# Chlorocebus sabaeus DIMT1 (rRNA adenine N(6)-methyltransferase)

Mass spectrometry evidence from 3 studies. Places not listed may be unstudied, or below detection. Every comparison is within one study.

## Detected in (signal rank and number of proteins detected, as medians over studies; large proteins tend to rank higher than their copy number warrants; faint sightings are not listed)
COS-7 cells	rank 2200 of 7900 (1 study)
Vero E6 cells	rank 2700 of 5100 (2 studies, 2500 to 3000)
Vero E6 cells (Chlorocebus sabaeus with Severe acute respiratory syndrome coronavirus 2)	rank 2900 of 5200 (2 studies, 2500 to 3200)